Danio rerio si:dkey-218f9.10 (Si:dkey-218f9.10)

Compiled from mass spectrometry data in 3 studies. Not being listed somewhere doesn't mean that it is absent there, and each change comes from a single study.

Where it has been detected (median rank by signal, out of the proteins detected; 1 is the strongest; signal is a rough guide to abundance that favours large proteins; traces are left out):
  larva	#2500 of 6000 (1 study)
  larval trunk	#4300 of 6800 (1 study)
  embryo	#5200 of 7700 (1 study)